Title: TG 15:0_18:2_20:4

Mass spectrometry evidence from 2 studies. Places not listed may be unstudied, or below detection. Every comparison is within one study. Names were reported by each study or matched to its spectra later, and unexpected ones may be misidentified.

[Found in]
• blood plasma (Homo sapiens); 1 study
• blood plasma (Mus musculus); 1 study

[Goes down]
• liver of pregnant mice at gestational day 17 | LPS (5 h) vs vehicle | 1.6-fold (n=7)